# Polar metabolites in lung tissue of control male C57BL/6J mice (HILIC negative-ion LC-MS)

Lungs were taken from young adult male C57BL/6J mice that had drunk plain water for two weeks and then spent three hours in ambient air, serving as controls in a study of ozone and antibiotics. Tissue extracts were analysed on a hydrophilic-interaction platform in negative ion mode, which favours organic acids, sugar phosphates and other polar compounds.

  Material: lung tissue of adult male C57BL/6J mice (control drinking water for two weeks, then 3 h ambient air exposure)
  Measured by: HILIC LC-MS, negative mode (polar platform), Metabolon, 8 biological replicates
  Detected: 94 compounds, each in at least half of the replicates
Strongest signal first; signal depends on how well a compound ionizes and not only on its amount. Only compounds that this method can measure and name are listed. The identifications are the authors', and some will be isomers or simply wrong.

| Rank | Compound | Seen in |
| --- | --- | --- |
| 1 | Aspartic acid | 8/8 |
| 2 | Threonic acid | 8/8 |
| 3 | Glyceric acid | 8/8 |
| 4 | Xanthine | 8/8 |
| 5 | 2-Hydroxyglutaric acid | 8/8 |
| 6 | Glucose | 8/8 |
| 7 | myo-Inositol | 8/8 |
| 8 | Phosphoethanolamine | 8/8 |
| 9 | Glycerophosphoglycerol | 8/8 |
| 10 | Fumaric acid | 8/8 |
| 11 | Glucosamine 6-phosphate | 8/8 |
| 12 | PC 16:0_16:0 (tentative) | 8/8 |
| 13 | Glycerophosphocholine | 8/8 |
| 14 | N-Acetylserine | 8/8 |
| 15 | Serine | 8/8 |
| 16 | Glucose 6-phosphate | 8/8 |
| 17 | Erythronic acid (tentative) | 8/8 |
| 18 | PG 16:0_18:1 | 8/8 |
| 19 | N-Acetylalanine | 8/8 |
| 20 | Glycerophosphoethanolamine | 8/8 |
| 21 | Succinic acid | 8/8 |
| 22 | PC 16:0_18:2 (tentative) | 8/8 |
| 23 | Dehydroascorbic acid | 8/8 |
| 24 | Fructose 6-phosphate | 8/8 |
| 25 | 3-Hydroxy-3-methylglutaric acid | 8/8 |
| 26 | PE 18:0_20:4 (tentative) | 8/8 |
| 27 | Gluconic acid | 8/8 |
| 28 | Gulonic acid (tentative) | 8/8 |
| 29 | Acetylphosphate | 8/8 |
| 30 | PI 18:0_20:4 (tentative) | 8/8 |
| 31 | 2-Hydroxyisovaleric acid | 8/8 |
| 32 | PC 16:0_18:1 (tentative) | 8/8 |
| 33 | Mannose 6-phosphate | 8/8 |
| 34 | Alanine | 8/8 |
| 35 | PC 16:0_20:4 (tentative) | 8/8 |
| 36 | Allantoin | 8/8 |
| 37 | PC 18:0_18:2 (tentative) | 8/8 |
| 38 | 3-Hydroxybutyric acid | 8/8 |
| 39 | Glutaric acid | 8/8 |
| 40 | Ribonic acid | 8/8 |
| 41 | Orotic acid | 8/8 |
| 42 | SM 34:1;O2 | 8/8 |
| 43 | Ribose 1-phosphate | 8/8 |
| 44 | PC 18:0_20:4 (tentative) | 8/8 |
| 45 | Ethylmalonic acid | 8/8 |
| 46 | Orotidine | 8/8 |
| 47 | N-Glycolylneuraminic acid | 8/8 |
| 48 | N-Acetylaspartic acid | 8/8 |
| 49 | PE 18:0_18:2 (tentative) | 8/8 |
| 50 | 2-Oxoglutaric acid | 8/8 |
| 51 | N-Acetylneuraminic acid | 8/8 |
| 52 | Mannose | 8/8 |
| 53 | PS 18:0/20:4 | 8/8 |
| 54 | N-Acetylglucosamine 6-phosphate | 8/8 |
| 55 | Hypotaurine | 8/8 |
| 56 | Glucuronic acid | 8/8 |
| 57 | Fructose | 8/8 |
| 58 | Pimelic acid | 8/8 |
| 59 | Ribose | 8/8 |
| 60 | PS 18:0_18:1 (tentative) | 8/8 |
| 61 | Glycerophosphoinositol (tentative) | 8/8 |
| 62 | Cer 18:1;O2/16:0 | 8/8 |
| 63 | 3-Hydroxyisobutyric acid | 8/8 |
| 64 | Methylsuccinic acid | 8/8 |
| 65 | Isocitric acid | 8/8 |
| 66 | Tricarballylic acid | 8/8 |
| 67 | Pyruvic acid | 8/8 |
| 68 | Inositol 1-phosphate | 8/8 |
| 69 | Methylphosphate | 8/8 |
| 70 | Phosphocreatine | 8/8 |
| 71 | PI 18:0_20:4 | 8/8 |
| 72 | 3-Hydroxyisovaleric acid | 8/8 |
| 73 | 2-Hydroxyadipic acid | 8/8 |
| 74 | SM 18:1;O2/24:1 or SM 18:2;O2/24:0 (tentative) | 8/8 |
| 75 | PI 18:1_18:2 | 8/8 |
| 76 | PI 16:0_18:2 (tentative) | 8/8 |
| 77 | SM 18:2;O2/16:0 or SM 18:1;O2/16:1 (tentative) | 8/8 |
| 78 | LPC P-16:0 (tentative) | 7/8 |
| 79 | Ribose 5-phosphate | 7/8 |
| 80 | Phenyllactic acid | 8/8 |
| 81 | N-Acetylglucosamine 1-phosphate | 8/8 |
| 82 | CMP-N-acetylneuraminic acid | 8/8 |
| 83 | 4-Hydroxybutyric acid | 8/8 |
| 84 | SM 18:1;O2/18:0 | 8/8 |
| 85 | Quinolinic acid | 8/8 |
| 86 | p-Cresol sulfate | 8/8 |
| 87 | SM 18:1;O2/22:1 or SM 18:2;O2/22:0 or SM 16:1;O2/24:1 (tentative) | 8/8 |
| 88 | SM 18:1;O2/18:1 or SM 18:2;O2/18:0 | 8/8 |
| 89 | 3-Hydroxy-2-ethylpropionic acid | 8/8 |
| 90 | SM 38:2;O2 (tentative) | 8/8 |
| 91 | Dimethylmalonic acid | 7/8 |
| 92 | 2,3-Dihydroxyisovaleric acid | 8/8 |
| 93 | dCMP | 8/8 |
| 94 | LPA 16:0 | 5/8 |

Dipalmitoyl phosphatidylcholine (PC 16:0_16:0) and phosphatidylglycerol (PG 16:0_18:1) appear among the higher-ranked lipids. These are major phospholipids of pulmonary surfactant. Many of the lipid identifications are tentative at the level of fatty-acid pairing.